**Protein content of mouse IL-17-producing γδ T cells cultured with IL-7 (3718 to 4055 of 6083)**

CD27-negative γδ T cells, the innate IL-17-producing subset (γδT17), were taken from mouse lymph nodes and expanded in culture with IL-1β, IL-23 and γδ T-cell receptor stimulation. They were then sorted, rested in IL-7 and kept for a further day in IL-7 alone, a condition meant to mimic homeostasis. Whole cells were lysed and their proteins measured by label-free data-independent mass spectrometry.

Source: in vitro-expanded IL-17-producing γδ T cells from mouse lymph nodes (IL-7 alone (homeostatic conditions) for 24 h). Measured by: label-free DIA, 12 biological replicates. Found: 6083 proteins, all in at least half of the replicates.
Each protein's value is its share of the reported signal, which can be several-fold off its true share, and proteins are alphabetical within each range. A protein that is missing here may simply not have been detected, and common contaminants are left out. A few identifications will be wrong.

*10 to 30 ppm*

| gene | protein name |
| --- | --- |
| Aagab | Alpha- and gamma-adaptin-binding protein p34 |
| Abcd1 | ATP-binding cassette sub-family D member 1 |
| Abcd3 | ATP-binding cassette sub-family D member 3 |
| Abhd16a | Phosphatidylserine lipase ABHD16A |
| Abhd6 | Monoacylglycerol lipase ABHD6 |
| Abitram | Protein Abitram |
| Acbd6 | Acyl-CoA-binding domain-containing protein 6 |
| Acp6 | Lysophosphatidic acid phosphatase type 6 |
| Adat2 | tRNA-specific adenosine deaminase 2 |
| Adpgk | ADP-dependent glucokinase |
| Aebp2 | Zinc finger protein AEBP2 |
| Afg3l1 | Mitochondrial inner membrane m-AAA protease component AFG3L1 |
| Agpat5 | 1-acyl-sn-glycerol-3-phosphate acyltransferase epsilon |
| Aldh4a1 | Delta-1-pyrroline-5-carboxylate dehydrogenase, mitochondrial |
| Anapc5 | Anaphase-promoting complex subunit 5 |
| Ankrd40 | Ankyrin repeat domain-containing protein 40 |
| Arfrp1 | ADP-ribosylation factor-related protein 1 |
| Arhgef18 | Rho guanine nucleotide exchange factor 18 |
| Arhgef25 | Rho guanine nucleotide exchange factor 25 |
| Arhgef7 | Rho guanine nucleotide exchange factor 7 |
| Arid1b | AT-rich interactive domain-containing protein 1B |
| Arid2 | AT-rich interactive domain-containing protein 2 |
| Arih2 | E3 ubiquitin-protein ligase ARIH2 |
| Arl6ip4 | ADP-ribosylation factor-like protein 6-interacting protein 4 |
| Arl6ip6 | ADP-ribosylation factor-like protein 6-interacting protein 6 |
| Atp6v0a2 | V-type proton ATPase 116 kDa subunit a 2 |
| Atpaf1 | ATP synthase mitochondrial F1 complex assembly factor 1 |
| Atpaf2 | ATP synthase mitochondrial F1 complex assembly factor 2 |
| Bcl10 | B-cell lymphoma/leukemia 10 |
| Bcl7b | B-cell CLL/lymphoma 7 protein family member B |
| Bet1 | BET1 homolog |
| Borcs6 | BLOC-1-related complex subunit 6 |
| Bphl | Serine hydrolase BPHL |
| Brd1 | Bromodomain-containing protein 1 |
| Casp9 | Caspase-9 |
| Cass4 | Cas scaffolding protein family member 4 |
| Castor1 | Cytosolic arginine sensor for mTORC1 subunit 1 |
| Cblb | E3 ubiquitin-protein ligase CBL-B |
| Ccnb2 | G2/mitotic-specific cyclin-B2 |
| Cct6b | T-complex protein 1 subunit zeta-2 |
| Cd2ap | CD2-associated protein |
| Cdc34 | Ubiquitin-conjugating enzyme E2 R1 |
| Cdca7l | Cell division cycle-associated 7-like protein |
| Cdkal1 | Threonylcarbamoyladenosine tRNA methylthiotransferase |
| Cdkn1a | Cyclin-dependent kinase inhibitor 1 |
| Cep170 | Centrosomal protein of 170 kDa |
| Cfap36 | Cilia- and flagella-associated protein 36 |
| Chd7 | Chromodomain-helicase-DNA-binding protein 7 |
| Chmp1b2 | Charged multivesicular body protein 1B2 |
| Chmp2b | Charged multivesicular body protein 2b |
| Cks1b | Cyclin-dependent kinases regulatory subunit 1 |
| Clcc1 | Chloride channel CLIC-like protein 1 |
| Clcn3 | H(+)/Cl(-) exchange transporter 3 |
| Clp1 | Polyribonucleotide 5'-hydroxyl-kinase Clp1 |
| Cnot2 | CCR4-NOT transcription complex subunit 2 |
| Cog1 | Conserved oligomeric Golgi complex subunit 1 |
| Cog8 | Conserved oligomeric Golgi complex subunit 8 |
| Commd10 | COMM domain-containing protein 10 |
| Commd4 | COMM domain-containing protein 4 |
| Commd5 | COMM domain-containing protein 5 |
| Cox15 | Heme A synthase COX15 |
| Cpped1 | Serine/threonine-protein phosphatase CPPED1 |
| Crlf2 | Cytokine receptor-like factor 2 |
| Cstf2t | Cleavage stimulation factor subunit 2 tau variant |
| Ctc1 | CST complex subunit CTC1 |
| Dap3 | Small ribosomal subunit protein mS29 |
| Dapp1 | Dual adapter for phosphotyrosine and 3-phosphotyrosine and 3-phosphoinositide |
| Dbt | Lipoamide acyltransferase component of branched-chain alpha-keto acid dehydrogenase complex, mitochondrial |
| Dda1 | DET1- and DDB1-associated protein 1 |
| Ddx52 | Probable ATP-dependent RNA helicase DDX52 |
| Dennd2d | DENN domain-containing protein 2D |
| Dera | Deoxyribose-phosphate aldolase |
| Dgka | Diacylglycerol kinase alpha |
| Dhx36 | ATP-dependent DNA/RNA helicase DHX36 |
| Dip2b | Disco-interacting protein 2 homolog B |
| Dlgap5 | Disks large-associated protein 5 |
| Dnaaf10 | Dynein axonemal assembly factor 10 |
| Dyrk1a | Dual specificity tyrosine-phosphorylation-regulated kinase 1A |
| Eea1 | Early endosome antigen 1 |
| Egln1 | Egl nine homolog 1 |
| Ehmt2 | Histone-lysine N-methyltransferase EHMT2 |
| Eif4enif1 | Eukaryotic translation initiation factor 4E transporter |
| Elac2 | Zinc phosphodiesterase ELAC protein 2 |
| Ergic1 | Endoplasmic reticulum-Golgi intermediate compartment protein 1 |
| Esf1 | ESF1 homolog |
| Exoc6b | Exocyst complex component 6B |
| Exog | Nuclease EXOG, mitochondrial |
| Exosc4 | Exosome complex component RRP41 |
| Fadd | FAS-associated death domain protein |
| Fanci | Fanconi anemia group I protein homolog |
| Fgd3 | FYVE, RhoGEF and PH domain-containing protein 3 |
| Fnbp4 | Formin-binding protein 4 |
| Galt | Galactose-1-phosphate uridylyltransferase |
| Gemin5 | Gem-associated protein 5 |
| Ggps1 | Geranylgeranyl pyrophosphate synthase |
| Ghdc | GH3 domain-containing protein |
| Glmn | Glomulin |
| Glmp | Glycosylated lysosomal membrane protein |
| Gnl3l | Guanine nucleotide-binding protein-like 3-like protein |
| Golga3 | Golgin subfamily A member 3 |
| Golph3l | Golgi phosphoprotein 3-like |
| Gosr1 | Golgi SNAP receptor complex member 1 |
| Gphn | Gephyrin |
| Gpn3 | GPN-loop GTPase 3 |
| Gpx7 | Glutathione peroxidase 7 |
| Grcc10 | Protein C10 |
| Grm1 | Metabotropic glutamate receptor 1 |
| Gsta1 | Glutathione S-transferase A1 |
| Gtf3c4 | General transcription factor 3C polypeptide 4 |
| H2-Ab1 | H-2 class II histocompatibility antigen, A-Q beta chain |
| Hagh | Hydroxyacylglutathione hydrolase, mitochondrial |
| Hcfc2 | Host cell factor 2 |
| Heatr3 | HEAT repeat-containing protein 3 |
| Helz2 | 3'-5' exoribonuclease HELZ2 |
| Hgs | Hepatocyte growth factor-regulated tyrosine kinase substrate |
| Hibch | 3-hydroxyisobutyryl-CoA hydrolase, mitochondrial |
| Hsdl1 | Inactive hydroxysteroid dehydrogenase-like protein 1 |
| Hus1 | Checkpoint protein HUS1 |
| Iba57 | Iron-sulfur cluster assembly factor IBA57, mitochondrial |
| Ifitm2 | Interferon-induced transmembrane protein 2 |
| Ifng | Interferon gamma |
| Il27ra | Interleukin-27 receptor subunit alpha |
| Imp3 | U3 small nucleolar ribonucleoprotein protein IMP3 |
| Ints4 | Integrator complex subunit 4 |
| Ints5 | Integrator complex subunit 5 |
| Ist1 | IST1 homolog |
| Itga5 | Integrin alpha-5 |
| Itgb5 | Integrin beta-5 |
| Itpk1 | Inositol-tetrakisphosphate 1-kinase |
| Jakmip1 | Janus kinase and microtubule-interacting protein 1 |
| Jun | Transcription factor Jun |
| Kcmf1 | E3 ubiquitin-protein ligase KCMF1 |
| Kctd10 | BTB/POZ domain-containing adapter for CUL3-mediated RhoA degradation protein 3 |
| Kdm4b | Lysine-specific demethylase 4B |
| Kdsr | 3-ketodihydrosphingosine reductase |
| Kif2c | Kinesin-like protein KIF2C |
| Kifap3 | Kinesin-associated protein 3 |
| Lancl2 | LanC-like protein 2 |
| Lias | Lipoyl synthase, mitochondrial |
| Llgl1 | Lethal(2) giant larvae protein homolog 1 |
| Lrrc8a | Volume-regulated anion channel subunit LRRC8A |
| Lyn | Tyrosine-protein kinase Lyn |
| Mak16 | Protein MAK16 homolog |
| Man2c1 | Alpha-mannosidase 2C1 |
| Mapk9 | Mitogen-activated protein kinase 9 |
| Marcks | Myristoylated alanine-rich C-kinase substrate |
| Mboat7 | Membrane-bound acylglycerophosphatidylinositol O-acyltransferase MBOAT7 |
| Mcrip1 | Mapk-regulated corepressor-interacting protein 1 |
| Med19 | Mediator of RNA polymerase II transcription subunit 19 |
| Mettl13 | eEF1A lysine and N-terminal methyltransferase |
| Mios | GATOR2 complex protein MIOS |
| Mmp25 | Matrix metalloproteinase-25 |
| Morc2a | ATPase MORC2A |
| Mrpl15 | Large ribosomal subunit protein uL15m |
| Mrpl17 | Large ribosomal subunit protein bL17m |
| Mrpl19 | Large ribosomal subunit protein bL19m |
| Mrpl58 | Large ribosomal subunit protein mL62 |
| Mrps11 | Small ribosomal subunit protein uS11m |
| Mrps18c | Small ribosomal subunit protein bS18m |
| Mrps34 | Small ribosomal subunit protein mS34 |
| Mrps5 | Small ribosomal subunit protein uS5m |
| Mthfs | 5-formyltetrahydrofolate cyclo-ligase |
| Mtmr1 | Phosphatidylinositol-3-phosphate phosphatase MTMR1 |
| Mtrf1l | Peptide chain release factor 1-like, mitochondrial |
| Mtss1 | Protein MTSS 1 |
| Mvb12a | Multivesicular body subunit 12A |
| Naa20 | N-alpha-acetyltransferase 20 |
| Nbn | Nibrin |
| Ndc1 | Nucleoporin NDC1 |
| Ndufaf3 | NADH dehydrogenase [ubiquinone] 1 alpha subcomplex assembly factor 3 |
| Ndufaf7 | Protein arginine methyltransferase NDUFAF7, mitochondrial |
| Ndufb1 | NADH dehydrogenase [ubiquinone] 1 beta subcomplex subunit 1 |
| Neu1 | Sialidase-1 |
| Nfrkb | Nuclear factor related to kappa-B-binding protein |
| Nlrx1 | NLR family member X1 |
| Nmd3 | 60S ribosomal export protein NMD3 |
| Noc3l | Nucleolar complex protein 3 homolog |
| Nol7 | U3 small nucleolar RNA-associated protein NOL7 |
| Nsd2 | Histone-lysine N-methyltransferase NSD2 |
| Nsmce2 | E3 SUMO-protein ligase NSE2 |
| Ntaq1 | Protein N-terminal glutamine amidohydrolase |
| Odr4 | Protein odr-4 homolog |
| Ogn | Mimecan |
| Paf1 | RNA polymerase II-associated factor 1 homolog |
| Paip1 | Polyadenylate-binding protein-interacting protein 1 |
| Patl1 | Protein PAT1 homolog 1 |
| Pcbd2 | Pterin-4-alpha-carbinolamine dehydratase 2 |
| Pcnt | Pericentrin |
| Pcyox1l | Prenylcysteine oxidase 1-like |
| Pdzd8 | PDZ domain-containing protein 8 |
| Pex5 | Peroxisomal targeting signal 1 receptor |
| Phf8 | Histone lysine demethylase PHF8 |
| Pik3cg | Phosphatidylinositol 4,5-bisphosphate 3-kinase catalytic subunit gamma isoform |
| Pip4p2 | Type 2 phosphatidylinositol 4,5-bisphosphate 4-phosphatase |
| Pithd1 | PITH domain-containing protein 1 |
| Pla2r1 | Secretory phospholipase A2 receptor |
| Plcb2 | 1-phosphatidylinositol 4,5-bisphosphate phosphodiesterase beta-2 |
| Plcd1 | 1-phosphatidylinositol 4,5-bisphosphate phosphodiesterase delta-1 |
| Plcl2 | Inactive phospholipase C-like protein 2 |
| Plekhf2 | Pleckstrin homology domain-containing family F member 2 |
| Pnkd | Probable thioesterase PNKD |
| Pno1 | RNA-binding protein PNO1 |
| Pofut2 | GDP-fucose protein O-fucosyltransferase 2 |
| Poldip2 | Polymerase delta-interacting protein 2 |
| Polr1a | DNA-directed RNA polymerase I subunit RPA1 |
| Polr1g | DNA-directed RNA polymerase I subunit RPA34 |
| Ppil2 | RING-type E3 ubiquitin-protein ligase PPIL2 |
| Ppm1a | Protein phosphatase 1A |
| Ppp1r11 | E3 ubiquitin-protein ligase PPP1R11 |
| Ppp1r12c | Protein phosphatase 1 regulatory subunit 12C |
| Ppp1r2 | Protein phosphatase inhibitor 2 |
| Ppp2r2d | Serine/threonine-protein phosphatase 2A 55 kDa regulatory subunit B delta isoform |
| Ppp4r1 | Serine/threonine-protein phosphatase 4 regulatory subunit 1 |
| Pptc7 | Protein phosphatase PTC7 homolog |
| Prim2 | DNA primase large subunit |
| Prxl2a | Peroxiredoxin-like 2A |
| Psmb5 | Proteasome subunit beta type-5 |
| Psmg1 | Proteasome assembly chaperone 1 |
| Pwp1 | Periodic tryptophan protein 1 homolog |
| Qpctl | Glutaminyl-peptide cyclotransferase-like protein |
| Rab43 | Ras-related protein Rab-43 |
| Rabep1 | Rab GTPase-binding effector protein 1 |
| Rabgap1l | Rab GTPase-activating protein 1-like |
| Ralbp1 | RalA-binding protein 1 |
| Ralgapb | Ral GTPase-activating protein subunit beta |
| Rars2 | Probable arginine--tRNA ligase, mitochondrial |
| Rbl2 | Retinoblastoma-like protein 2 |
| Rbm26 | RNA-binding protein 26 |
| Rbm4 | RNA-binding protein 4 |
| Rcbtb2 | RCC1 and BTB domain-containing protein 2 |
| Rdh14 | Retinol dehydrogenase 14 |
| Rel | Proto-oncogene c-Rel |
| Rgs19 | Regulator of G-protein signaling 19 |
| Rhbdf2 | Inactive rhomboid protein 2 |
| Rif1 | Telomere-associated protein RIF1 |
| Rint1 | RAD50-interacting protein 1 |
| Riok2 | Serine/threonine-protein kinase RIO2 |
| Rmdn3 | Regulator of microtubule dynamics protein 3 |
| Rnf2 | E3 ubiquitin-protein ligase RING2 |
| Rnf20 | E3 ubiquitin-protein ligase BRE1A |
| Rpp30 | Ribonuclease P protein subunit p30 |
| Rps19bp1 | Active regulator of SIRT1 |
| Rps6ka4 | Ribosomal protein S6 kinase alpha-4 |
| Rtf2 | Replication termination factor 2 |
| Samd9l | Sterile alpha motif domain-containing protein 9-like |
| Sap30bp | SAP30-binding protein |
| Sbno1 | Protein strawberry notch homolog 1 |
| Scyl3 | Protein-associating with the carboxyl-terminal domain of ezrin |
| Sdhd | Succinate dehydrogenase [ubiquinone] cytochrome b small subunit, mitochondrial |
| Senp7 | Sentrin-specific protease 7 |
| Serpina3f | Serine protease inhibitor A3F |
| Sgpp1 | Sphingosine-1-phosphate phosphatase 1 |
| Skap2 | Src kinase-associated phosphoprotein 2 |
| Slc15a4 | Solute carrier family 15 member 4 |
| Slc25a22 | Mitochondrial glutamate carrier 1 |
| Slc35b1 | Solute carrier family 35 member B1 |
| Slc7a5 | Large neutral amino acids transporter small subunit 1 |
| Slc7a6os | Probable RNA polymerase II nuclear localization protein SLC7A6OS |
| Slx9 | Ribosome biogenesis protein SLX9 homolog |
| Smarcd1 | SWI/SNF-related matrix-associated actin-dependent regulator of chromatin subfamily D member 1 |
| Snap23 | Synaptosomal-associated protein 23 |
| Snapin | SNARE-associated protein Snapin |
| Snrnp27 | U4/U6.U5 small nuclear ribonucleoprotein 27 kDa protein |
| Srgn | Serglycin |
| St3gal1 | CMP-N-acetylneuraminate-beta-galactosamide-alpha-2,3-sialyltransferase 1 |
| St3gal6 | Type 2 lactosamine alpha-2,3-sialyltransferase |
| Stambp | STAM-binding protein |
| Stard3 | StAR-related lipid transfer protein 3 |
| Stim2 | Stromal interaction molecule 2 |
| Stom | Stomatin |
| Suox | Sulfite oxidase, mitochondrial |
| Surf2 | Surfeit locus protein 2 |
| Suz12 | Polycomb protein Suz12 |
| Svil | Supervillin |
| Syngr3 | Synaptogyrin-3 |
| Synj1 | Synaptojanin-1 |
| Tab2 | TGF-beta-activated kinase 1 and MAP3K7-binding protein 2 |
| Tacc1 | Transforming acidic coiled-coil-containing protein 1 |
| Tacc3 | Transforming acidic coiled-coil-containing protein 3 |
| Taf10 | Transcription initiation factor TFIID subunit 10 |
| Tapt1 | Transmembrane anterior posterior transformation protein 1 |
| Tars2 | Threonine--tRNA ligase, mitochondrial |
| Tbc1d13 | TBC1 domain family member 13 |
| Tcf25 | Ribosome quality control complex subunit TCF25 |
| Tdrkh | Tudor and KH domain-containing protein |
| Thg1l | Probable tRNA(His) guanylyltransferase |
| Timeless | Protein timeless homolog |
| Timm8a1 | Mitochondrial import inner membrane translocase subunit Tim8 A |
| Tle5 | TLE family member 5 |
| Tm9sf1 | Transmembrane 9 superfamily member 1 |
| Tmed3 | Transmembrane emp24 domain-containing protein 3 |
| Tmed4 | Transmembrane emp24 domain-containing protein 4 |
| Tmed8 | Protein TMED8 |
| Tmem222 | Transmembrane protein 222 |
| Tmem254 | Transmembrane protein 254 |
| Tox4 | TOX high mobility group box family member 4 |
| Tpd52 | Tumor protein D52 |
| Tprkb | EKC/KEOPS complex subunit Tprkb |
| Traf6 | TNF receptor-associated factor 6 |
| Trafd1 | TRAF-type zinc finger domain-containing protein 1 |
| Trappc13 | Trafficking protein particle complex subunit 13 |
| Trim12a | Tripartite motif-containing protein 12A |
| Tspan13 | Tetraspanin-13 |
| Tube1 | Tubulin epsilon chain |
| Ubash3b | Ubiquitin-associated and SH3 domain-containing protein B |
| Ube2q1 | Ubiquitin-conjugating enzyme E2 Q1 |
| Ube2r2 | Ubiquitin-conjugating enzyme E2 R2 |
| Ube2s | Ubiquitin-conjugating enzyme E2 S |
| Ube4a | Ubiquitin conjugation factor E4 A |
| Ubr1 | E3 ubiquitin-protein ligase UBR1 |
| Ubr7 | Putative E3 ubiquitin-protein ligase UBR7 |
| Utp15 | U3 small nucleolar RNA-associated protein 15 homolog |
| Uvrag | UV radiation resistance-associated protein |
| Vamp4 | Vesicle-associated membrane protein 4 |
| Vcpip1 | Deubiquitinating protein VCPIP1 |
| Vkorc1l1 | Vitamin K epoxide reductase complex subunit 1-like protein 1 |
| Vps16 | Vacuolar protein sorting-associated protein 16 homolog |
| Vps18 | Vacuolar protein sorting-associated protein 18 homolog |
| Vps37a | Vacuolar protein sorting-associated protein 37A |
| Washc1 | WASH complex subunit 1 |
| Wdfy1 | WD repeat and FYVE domain-containing protein 1 |
| Wdr4 | tRNA (guanine-N(7)-)-methyltransferase non-catalytic subunit WDR4 |
| Wdr48 | WD repeat-containing protein 48 |
| Wdr6 | tRNA (34-2'-O)-methyltransferase regulator WDR6 |
| Wdr81 | WD repeat-containing protein 81 |
| Xpo6 | Exportin-6 |
| Xrcc1 | DNA repair protein XRCC1 |
| Xrcc5 | X-ray repair cross-complementing protein 5 |
| Ypel5 | Protein yippee-like 5 |
| Ythdf1 | YTH domain-containing family protein 1 |
| Zbtb7a | Zinc finger and BTB domain-containing protein 7A |
| Zc3h4 | Zinc finger CCCH domain-containing protein 4 |
| Zdhhc21 | Palmitoyltransferase ZDHHC21 |
| Zfp36l2 | mRNA decay activator protein ZFP36L2 |
| Znf512 | Zinc finger protein 512 |
| Znf830 | Zinc finger protein 830 |
| Zpr1 | Zinc finger protein ZPR1 |
| Zwint | Outer kinetochore KNL1 complex subunit ZWINT |